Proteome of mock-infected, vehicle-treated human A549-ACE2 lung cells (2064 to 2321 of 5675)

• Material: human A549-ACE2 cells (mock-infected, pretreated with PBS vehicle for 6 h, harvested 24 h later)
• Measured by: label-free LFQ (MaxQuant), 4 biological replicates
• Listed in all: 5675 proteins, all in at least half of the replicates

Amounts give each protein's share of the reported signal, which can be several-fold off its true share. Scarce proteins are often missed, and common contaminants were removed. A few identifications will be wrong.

2064. RAI14, Ankycorbin [Q9P0K7] [69 ppm]
2065. NDUFS8, NADH dehydrogenase [ubiquinone] iron-sulfur protein 8, mitochondrial [O00217] [69 ppm]
2066. NT5C, 5'(3')-deoxyribonucleotidase, cytosolic type [Q8TCD5] [69 ppm]
2067. DAG1, Dystroglycan 1 [Q14118] [69 ppm]
2068. AP3M1, AP-3 complex subunit mu-1 [Q9Y2T2] [69 ppm]
2069. RBMS1, RNA-binding motif, single-stranded-interacting protein 1 [P29558] [69 ppm]
2070. PITPNA, Phosphatidylinositol transfer protein alpha isoform [Q00169] [69 ppm]
2071. CEBPZ, CCAAT/enhancer-binding protein zeta [Q03701] [69 ppm]
2072. HECTD1, E3 ubiquitin-protein ligase HECTD1 [Q9ULT8] [69 ppm]
2073. GNAI1, Guanine nucleotide-binding protein G(i) subunit alpha-1 [P63096] [69 ppm]
2074. RASSF7, Ras association domain-containing protein 7 [Q02833] [69 ppm]
2075. ILKAP, Integrin-linked kinase-associated serine/threonine phosphatase 2C [Q9H0C8] [69 ppm]
2076. CKS2, Cyclin-dependent kinases regulatory subunit 2 [P33552] [69 ppm]
2077. COX7A2, Cytochrome c oxidase subunit 7A2, mitochondrial [P14406] [69 ppm]
2078. NIPBL, Nipped-B-like protein [Q6KC79] [69 ppm]
2079. PGP, Glycerol-3-phosphate phosphatase [A6NDG6] [69 ppm]
2080. EPB41L2, Band 4.1-like protein 2 [O43491] [69 ppm]
2081. EMC7, Endoplasmic reticulum membrane protein complex subunit 7 [Q9NPA0] [69 ppm]
2082. EMG1, Ribosomal RNA small subunit methyltransferase NEP1 [Q92979] [69 ppm]
2083. NOB1, RNA-binding protein NOB1 [Q9ULX3] [69 ppm]
2084. PRPF4, U4/U6 small nuclear ribonucleoprotein Prp4 [O43172] [69 ppm]
2085. UBAP2, Ubiquitin-associated protein 2 [Q5T6F2] [69 ppm]
2086. PARVA, Alpha-parvin [Q9NVD7] [68 ppm]
2087. ZC3H4, Zinc finger CCCH domain-containing protein 4 [Q9UPT8] [68 ppm]
2088. GGH, Gamma-glutamyl hydrolase [Q92820] [68 ppm]
2089. MRPL27, Large ribosomal subunit protein bL27m [Q9P0M9] [68 ppm]
2090. DDX56, Probable ATP-dependent RNA helicase DDX56 [Q9NY93] [68 ppm]
2091. TBL1XR1, F-box-like/WD repeat-containing protein TBL1XR1 [Q9BZK7] [68 ppm]
2092. PRPSAP1, Phosphoribosyl pyrophosphate synthase-associated protein 1 [Q14558] [68 ppm]
2093. FAM162A, Protein FAM162A [Q96A26] [68 ppm]
2094. TBC1D15, TBC1 domain family member 15 [Q8TC07] [68 ppm]
2095. B3GAT3, Galactosylgalactosylxylosylprotein 3-beta-glucuronosyltransferase 3 [O94766] [68 ppm]
2096. EMC1, ER membrane protein complex subunit 1 [Q8N766] [68 ppm]
2097. CEP164, Centrosomal protein of 164 kDa [Q9UPV0] [68 ppm]
2098. POLR2J/POLR2J2/POLR2J3, DNA-directed RNA polymerase II subunit RPB11-a [P52435] [68 ppm]
2099. PERP, p53 apoptosis effector related to PMP-22 [Q96FX8] [68 ppm]
2100. VPS51, Vacuolar protein sorting-associated protein 51 homolog [Q9UID3] [68 ppm]
2101. LAS1L, Ribosomal biogenesis protein LAS1L [Q9Y4W2] [68 ppm]
2102. PEX19, Peroxisomal biogenesis factor 19 [P40855] [68 ppm]
2103. RBM42, RNA-binding protein 42 [Q9BTD8] [68 ppm]
2104. MYH14, Myosin-14 [Q7Z406] [68 ppm]
2105. TMED4, Transmembrane emp24 domain-containing protein 4 [Q7Z7H5] [68 ppm]
2106. PLPBP, Pyridoxal phosphate homeostasis protein [O94903] [68 ppm]
2107. HEBP1, Heme-binding protein 1 [Q9NRV9] [68 ppm]
2108. DHCR24, Delta(24)-sterol reductase [Q15392] [68 ppm]
2109. MSH2, DNA mismatch repair protein Msh2 [P43246] [68 ppm]
2110. EFL1, Elongation factor-like GTPase 1 [Q7Z2Z2] [68 ppm]
2111. RNF126, E3 ubiquitin-protein ligase RNF126 [Q9BV68] [67 ppm]
2112. NUP205, Nuclear pore complex protein Nup205 [Q92621] [67 ppm]
2113. COPS7A, COP9 signalosome complex subunit 7a [Q9UBW8] [67 ppm]
2114. RRAS, Ras-related protein R-Ras [P10301] [67 ppm]
2115. EPN1, Epsin-1 [Q9Y6I3] [67 ppm]
2116. GSK3A, Glycogen synthase kinase-3 alpha [P49840] [67 ppm]
2117. CAVIN2, Caveolae-associated protein 2 [O95810] [67 ppm]
2118. UTP18, U3 small nucleolar RNA-associated protein 18 homolog [Q9Y5J1] [67 ppm]
2119. POGZ, Pogo transposable element with ZNF domain [Q7Z3K3] [67 ppm]
2120. FLOT1, Flotillin-1 [O75955] [67 ppm]
2121. LCLAT1, Lysocardiolipin acyltransferase 1 [Q6UWP7] [67 ppm]
2122. UBE2C, Ubiquitin-conjugating enzyme E2 C [O00762] [67 ppm]
2123. BAZ1B, Tyrosine-protein kinase BAZ1B [Q9UIG0] [67 ppm]
2124. PLAA, Phospholipase A-2-activating protein [Q9Y263] [67 ppm]
2125. TKFC, Triokinase/FMN cyclase [Q3LXA3] [67 ppm]
2126. MRPL13, Large ribosomal subunit protein uL13m [Q9BYD1] [67 ppm]
2127. SART1, U4/U6.U5 tri-snRNP-associated protein 1 [O43290] [67 ppm]
2128. ALDH9A1, 4-trimethylaminobutyraldehyde dehydrogenase [P49189] [67 ppm]
2129. DDX47, Probable ATP-dependent RNA helicase DDX47 [Q9H0S4] [66 ppm]
2130. MAPRE2, Microtubule-associated protein RP/EB family member 2 [Q15555] [66 ppm]
2131. SKIC8, Superkiller complex protein 8 [Q9GZS3] [66 ppm]
2132. SNX6, Sorting nexin-6 [Q9UNH7] [66 ppm]
2133. GALK1, Galactokinase [P51570] [66 ppm]
2134. CCDC97, Coiled-coil domain-containing protein 97 [Q96F63] [66 ppm]
2135. MRPS22, Small ribosomal subunit protein mS22 [P82650] [66 ppm]
2136. SHMT1, Serine hydroxymethyltransferase, cytosolic [P34896] [66 ppm]
2137. DNAJC2, DnaJ homolog subfamily C member 2 [Q99543] [66 ppm]
2138. SSR3, Translocon-associated protein subunit gamma [Q9UNL2] [66 ppm]
2139. CTTNBP2NL, CTTNBP2 N-terminal-like protein [Q9P2B4] [66 ppm]
2140. SEPTIN10, Septin-10 [Q9P0V9] [66 ppm]
2141. CDH1, Cadherin-1 [P12830] [66 ppm]
2142. MOSPD2, Motile sperm domain-containing protein 2 [Q8NHP6] [66 ppm]
2143. CIAO1, Probable cytosolic iron-sulfur protein assembly protein CIAO1 [O76071] [66 ppm]
2144. JMJD6, Bifunctional arginine demethylase and lysyl-hydroxylase JMJD6 [Q6NYC1] [66 ppm]
2145. NCLN, BOS complex subunit NCLN [Q969V3] [66 ppm]
2146. GBA1, Lysosomal acid glucosylceramidase [P04062] [66 ppm]
2147. CSNK2A2, Casein kinase II subunit alpha' [P19784] [66 ppm]
2148. KIFBP, KIF-binding protein [Q96EK5] [66 ppm]
2149. NAGK, N-acetyl-D-glucosamine kinase [Q9UJ70] [65 ppm]
2150. JAGN1, Protein jagunal homolog 1 [Q8N5M9] [65 ppm]
2151. SDAD1, Protein SDA1 homolog [Q9NVU7] [65 ppm]
2152. RDH11, Retinol dehydrogenase 11 [Q8TC12] [65 ppm]
2153. UBA3, NEDD8-activating enzyme E1 catalytic subunit [Q8TBC4] [65 ppm]
2154. CRKL, Crk-like protein [P46109] [65 ppm]
2155. ABHD12, Lysophosphatidylserine lipase ABHD12 [Q8N2K0] [65 ppm]
2156. CCDC158, Coiled-coil domain-containing protein 158 [Q5M9N0] [65 ppm]
2157. LUC7L3, Luc7-like protein 3 [O95232] [65 ppm]
2158. ABCC2, ATP-binding cassette sub-family C member 2 [Q92887] [65 ppm]
2159. SART3, Spliceosome associated factor 3, U4/U6 recycling protein [Q15020] [65 ppm]
2160. NLRP2, NACHT, LRR and PYD domains-containing protein 2 [Q9NX02] [65 ppm]
2161. NBEAL2, Neurobeachin-like protein 2 [Q6ZNJ1] [65 ppm]
2162. CUL1, Cullin-1 [Q13616] [65 ppm]
2163. PRKCI, Protein kinase C iota type [P41743] [65 ppm]
2164. NME4, Nucleoside diphosphate kinase, mitochondrial [O00746] [65 ppm]
2165. ACBD3, Golgi resident protein GCP60 [Q9H3P7] [65 ppm]
2166. RNF123, E3 ubiquitin-protein ligase RNF123 [Q5XPI4] [65 ppm]
2167. SMARCC1, SWI/SNF complex subunit SMARCC1 [Q92922] [65 ppm]
2168. SIRPA/SIRPB1, Tyrosine-protein phosphatase non-receptor type substrate 1 [P78324] [64 ppm]
2169. WDR75, WD repeat-containing protein 75 [Q8IWA0] [64 ppm]
2170. ANO10, Anoctamin-10 [Q9NW15] [64 ppm]
2171. BRI3BP, BRI3-binding protein [Q8WY22] [64 ppm]
2172. TJP2, Tight junction protein 2 [Q9UDY2] [64 ppm]
2173. AKT1S1, Proline-rich AKT1 substrate 1 [Q96B36] [64 ppm]
2174. ARHGAP29, Rho GTPase-activating protein 29 [Q52LW3] [64 ppm]
2175. STRN, Striatin [O43815] [64 ppm]
2176. SAP18, Histone deacetylase complex subunit SAP18 [O00422] [64 ppm]
2177. RANBP3, Ran-binding protein 3 [Q9H6Z4] [64 ppm]
2178. SMNDC1, Survival of motor neuron-related-splicing factor 30 [O75940] [64 ppm]
2179. HIF1AN, Hypoxia-inducible factor 1-alpha inhibitor [Q9NWT6] [64 ppm]
2180. SDHB, Succinate dehydrogenase [ubiquinone] iron-sulfur subunit, mitochondrial [P21912] [64 ppm]
2181. TPP1, Tripeptidyl-peptidase 1 [O14773] [64 ppm]
2182. PXN, Paxillin [P49023] [64 ppm]
2183. PLRG1, Pleiotropic regulator 1 [O43660] [64 ppm]
2184. APEH, Acylamino-acid-releasing enzyme [P13798] [64 ppm]
2185. SMG1, Serine/threonine-protein kinase SMG1 [Q96Q15] [64 ppm]
2186. RAP1GAP, Rap1 GTPase-activating protein 1 [P47736] [64 ppm]
2187. PDS5A, Sister chromatid cohesion protein PDS5 homolog A [Q29RF7] [64 ppm]
2188. TIMM8A, Mitochondrial import inner membrane translocase subunit Tim8 A [O60220] [64 ppm]
2189. IMPDH1, Inosine-5'-monophosphate dehydrogenase 1 [P20839] [64 ppm]
2190. ADK, Adenosine kinase [P55263] [64 ppm]
2191. TRMT10C, tRNA methyltransferase 10 homolog C [Q7L0Y3] [63 ppm]
2192. PNPT1, Polyribonucleotide nucleotidyltransferase 1, mitochondrial [Q8TCS8] [63 ppm]
2193. CTSL, Procathepsin L [P07711] [63 ppm]
2194. HLA-C, HLA class I histocompatibility antigen, C alpha chain [P10321] [63 ppm]
2195. CSNK1A1/CSNK1A1L, Casein kinase I isoform alpha [P48729] [63 ppm]
2196. DNPEP, Aspartyl aminopeptidase [Q9ULA0] [63 ppm]
2197. ARMC1, Armadillo repeat-containing protein 1 [Q9NVT9] [63 ppm]
2198. SPECC1L, Cytospin-A [Q69YQ0] [63 ppm]
2199. FADS1, Acyl-CoA (8-3)-desaturase [O60427] [63 ppm]
2200. ERGIC3, Endoplasmic reticulum-Golgi intermediate compartment protein 3 [Q9Y282] [63 ppm]
2201. GALE, UDP-glucose 4-epimerase [Q14376] [63 ppm]
2202. SYNJ2BP, Synaptojanin-2-binding protein [P57105] [63 ppm]
2203. ANKFY1, Rabankyrin-5 [Q9P2R3] [63 ppm]
2204. EBNA1BP2, Probable rRNA-processing protein EBP2 [Q99848] [63 ppm]
2205. GNA13, Guanine nucleotide-binding protein subunit alpha-13 [Q14344] [63 ppm]
2206. STIM1, Stromal interaction molecule 1 [Q13586] [63 ppm]
2207. PHKA1, Phosphorylase b kinase regulatory subunit alpha, skeletal muscle isoform [P46020] [63 ppm]
2208. MRPS26, Small ribosomal subunit protein mS26 [Q9BYN8] [63 ppm]
2209. ATL2, Atlastin-2 [Q8NHH9] [63 ppm]
2210. NUP88, Nuclear pore complex protein Nup88 [Q99567] [63 ppm]
2211. POLR1C, DNA-directed RNA polymerases I and III subunit RPAC1 [O15160] [63 ppm]
2212. ZC3H14, Zinc finger CCCH domain-containing protein 14 [Q6PJT7] [63 ppm]
2213. MRPS35, Small ribosomal subunit protein mS35 [P82673] [63 ppm]
2214. RAB9A, Ras-related protein Rab-9A [P51151] [63 ppm]
2215. PPP4R2, Serine/threonine-protein phosphatase 4 regulatory subunit 2 [Q9NY27] [63 ppm]
2216. PPM1A, Protein phosphatase 1A [P35813] [62 ppm]
2217. SYMPK, Symplekin [Q92797] [62 ppm]
2218. MRM1, rRNA methyltransferase 1, mitochondrial [Q6IN84] [62 ppm]
2219. EIF2B3, Translation initiation factor eIF2B subunit gamma [Q9NR50] [62 ppm]
2220. ZGPAT, Zinc finger CCCH-type with G patch domain-containing protein [Q8N5A5] [62 ppm]
2221. PTCD3, Small ribosomal subunit protein mS39 [Q96EY7] [62 ppm]
2222. DHX38, Pre-mRNA-splicing factor ATP-dependent RNA helicase PRP16 [Q92620] [62 ppm]
2223. FAM98B, Protein FAM98B [Q52LJ0] [62 ppm]
2224. ATG3, Ubiquitin-like-conjugating enzyme ATG3 [Q9NT62] [62 ppm]
2225. LSM1, U6 snRNA-associated Sm-like protein LSm1 [O15116] [62 ppm]
2226. RBX1, E3 ubiquitin-protein ligase RBX1 [P62877] [62 ppm]
2227. AP2S1, AP-2 complex subunit sigma [P53680] [62 ppm]
2228. CHMP1A, Charged multivesicular body protein 1a [Q9HD42] [62 ppm]
2229. IQSEC1, IQ motif and SEC7 domain-containing protein 1 [Q6DN90] [62 ppm]
2230. SMARCB1, SWI/SNF-related matrix-associated actin-dependent regulator of chromatin subfamily B member 1 [Q12824] [62 ppm]
2231. AARSD1, Alanyl-tRNA editing protein Aarsd1 [Q9BTE6] [62 ppm]
2232. ADAM9, Disintegrin and metalloproteinase domain-containing protein 9 [Q13443] [62 ppm]
2233. ADA, Adenosine deaminase [P00813] [62 ppm]
2234. MAP2K3, Dual specificity mitogen-activated protein kinase kinase 3 [P46734] [62 ppm]
2235. YY1, Transcriptional repressor protein YY1 [P25490] [62 ppm]
2236. NUP210, Nuclear pore membrane glycoprotein 210 [Q8TEM1] [62 ppm]
2237. ZNF638, Zinc finger protein 638 [Q14966] [61 ppm]
2238. KDSR, 3-ketodihydrosphingosine reductase [Q06136] [61 ppm]
2239. HEXB, Beta-hexosaminidase subunit beta [P07686] [61 ppm]
2240. NUP85, Nuclear pore complex protein Nup85 [Q9BW27] [61 ppm]
2241. SEC62, Translocation protein SEC62 [Q99442] [61 ppm]
2242. GGT1/GGT3P, Glutathione hydrolase 1 proenzyme [P19440] [61 ppm]
2243. RFK, Riboflavin kinase [Q969G6] [61 ppm]
2244. RPAP3, RNA polymerase II-associated protein 3 [Q9H6T3] [61 ppm]
2245. NEDD4, E3 ubiquitin-protein ligase NEDD4 [P46934] [61 ppm]
2246. CPD, Carboxypeptidase D [O75976] [61 ppm]
2247. CCNK, Cyclin-K [O75909] [61 ppm]
2248. SLC35A2, UDP-galactose translocator [P78381] [61 ppm]
2249. CSTF1, Cleavage stimulation factor subunit 1 [Q05048] [61 ppm]
2250. PPP3CA, Protein phosphatase 3 catalytic subunit alpha [Q08209] [61 ppm]
2251. TM9SF1, Transmembrane 9 superfamily member 1 [O15321] [61 ppm]
2252. BCAS2, Pre-mRNA-splicing factor SPF27 [O75934] [61 ppm]
2253. ATP6V1F, V-type proton ATPase subunit F [Q16864] [61 ppm]
2254. SH2D4A, SH2 domain-containing protein 4A [Q9H788] [61 ppm]
2255. SEC63, Translocation protein SEC63 homolog [Q9UGP8] [61 ppm]
2256. ALDH3B1, Aldehyde dehydrogenase family 3 member B1 [P43353] [61 ppm]
2257. HSPA4L, Heat shock 70 kDa protein 4L [O95757] [61 ppm]
2258. CISD2, CDGSH iron-sulfur domain-containing protein 2 [Q8N5K1] [61 ppm]
2259. RBM12B, RNA-binding protein 12B [Q8IXT5] [61 ppm]
2260. TXNDC9, Thioredoxin domain-containing protein 9 [O14530] [61 ppm]
2261. ACBD5, Acyl-CoA-binding domain-containing protein 5 [Q5T8D3] [61 ppm]
2262. RAVER1, Ribonucleoprotein PTB-binding 1 [Q8IY67] [60 ppm]
2263. YES1, Tyrosine-protein kinase Yes [P07947] [60 ppm]
2264. QNG1, Queuosine 5'-phosphate N-glycosylase/hydrolase [Q5T6V5] [60 ppm]
2265. MRPS10, Small ribosomal subunit protein uS10m [P82664] [60 ppm]
2266. GAA, Lysosomal alpha-glucosidase [P10253] [60 ppm]
2267. SSU72, RNA polymerase II subunit A C-terminal domain phosphatase SSU72 [Q9NP77] [60 ppm]
2268. SDF4, 45 kDa calcium-binding protein [Q9BRK5] [60 ppm]
2269. SH3GLB1, Endophilin-B1 [Q9Y371] [60 ppm]
2270. ARFIP1, Arfaptin-1 [P53367] [60 ppm]
2271. RAB3GAP1, Rab3 GTPase-activating protein catalytic subunit [Q15042] [60 ppm]
2272. CKS1B, Cyclin-dependent kinases regulatory subunit 1 [P61024] [60 ppm]
2273. LBR, Delta(14)-sterol reductase LBR [Q14739] [60 ppm]
2274. IK, Protein Red [Q13123] [60 ppm]
2275. MRPL38, Large ribosomal subunit protein mL38 [Q96DV4] [60 ppm]
2276. HSPB8, Heat shock protein beta-8 [Q9UJY1] [60 ppm]
2277. NUP58, Nucleoporin p58/p45 [Q9BVL2] [60 ppm]
2278. MMS19, MMS19 nucleotide excision repair protein homolog [Q96T76] [60 ppm]
2279. PTGES2, Prostaglandin E synthase 2 [Q9H7Z7] [60 ppm]
2280. OAS3, 2'-5'-oligoadenylate synthase 3 [Q9Y6K5] [60 ppm]
2281. CUL4B, Cullin-4B [Q13620] [60 ppm]
2282. GATAD2B, Transcriptional repressor p66-beta [Q8WXI9] [60 ppm]
2283. HKDC1, Hexokinase HKDC1 [Q2TB90] [60 ppm]
2284. PIH1D1, PIH1 domain-containing protein 1 [Q9NWS0] [60 ppm]
2285. TGFBI, Transforming growth factor-beta-induced protein ig-h3 [Q15582] [60 ppm]
2286. COMMD2, COMM domain-containing protein 2 [Q86X83] [60 ppm]
2287. MRPS12, Small ribosomal subunit protein uS12m [O15235] [60 ppm]
2288. FMR1, Fragile X messenger ribonucleoprotein 1 [Q06787] [60 ppm]
2289. NUDT1, Oxidized purine nucleoside triphosphate hydrolase [P36639] [60 ppm]
2290. GNE, Bifunctional UDP-N-acetylglucosamine 2-epimerase/N-acetylmannosamine kinase [Q9Y223] [59 ppm]
2291. HNRNPLL, Heterogeneous nuclear ribonucleoprotein L-like [Q8WVV9] [59 ppm]
2292. RAB5B, Ras-related protein Rab-5B [P61020] [59 ppm]
2293. PPP1R14A, Protein phosphatase 1 regulatory subunit 14A [Q96A00] [59 ppm]
2294. STEAP3, Metalloreductase STEAP3 [Q658P3] [59 ppm]
2295. PARP4, Protein mono-ADP-ribosyltransferase PARP4 [Q9UKK3] [59 ppm]
2296. SMCHD1, Structural maintenance of chromosomes flexible hinge domain-containing protein 1 [A6NHR9] [59 ppm]
2297. PPP6R1, Serine/threonine-protein phosphatase 6 regulatory subunit 1 [Q9UPN7] [59 ppm]
2298. QTRT2, Queuine tRNA-ribosyltransferase accessory subunit 2 [Q9H974] [59 ppm]
2299. GEMIN7, Gem-associated protein 7 [Q9H840] [59 ppm]
2300. MYDGF, Myeloid-derived growth factor [Q969H8] [59 ppm]
2301. ZNF326, DBIRD complex subunit ZNF326 [Q5BKZ1] [59 ppm]
2302. VMP1, Vacuole membrane protein 1 [Q96GC9] [59 ppm]
2303. GMPPB, Mannose-1-phosphate guanylyltransferase catalytic subunit beta [Q9Y5P6] [59 ppm]
2304. TRAF2, TNF receptor-associated factor 2 [Q12933] [59 ppm]
2305. TMT1B, Thiol S-methyltransferase TMT1B [Q6UX53] [59 ppm]
2306. ABR, Active breakpoint cluster region-related protein [Q12979] [59 ppm]
2307. NOP14, Nucleolar protein 14 [P78316] [59 ppm]
2308. CDK11B, Cyclin-dependent kinase 11B [P21127] [59 ppm]
2309. GPATCH4, G patch domain-containing protein 4 [Q5T3I0] [59 ppm]
2310. WNK1, Serine/threonine-protein kinase WNK1 [Q9H4A3] [59 ppm]
2311. NDUFC2/NDUFC2-KCTD14, NADH dehydrogenase [ubiquinone] 1 subunit C2 [O95298] [59 ppm]
2312. RHEB, GTP-binding protein Rheb [Q15382] [59 ppm]
2313. RPP30, Ribonuclease P protein subunit p30 [P78346] [59 ppm]
2314. AKAP8, A-kinase anchor protein 8 [O43823] [58 ppm]
2315. ZC3H18, Zinc finger CCCH domain-containing protein 18 [Q86VM9] [58 ppm]
2316. SDHC, Succinate dehydrogenase cytochrome b560 subunit, mitochondrial [Q99643] [58 ppm]
2317. CEMIP2, Cell surface hyaluronidase CEMIP2 [Q9UHN6] [58 ppm]
2318. EI24, Etoposide-induced protein 2.4 homolog [O14681] [58 ppm]
2319. LSM3, U6 snRNA-associated Sm-like protein LSm3 [P62310] [58 ppm]
2320. NEK9, Serine/threonine-protein kinase Nek9 [Q8TD19] [58 ppm]
2321. CPSF3, Cleavage and polyadenylation specificity factor subunit 3 [Q9UKF6] [58 ppm]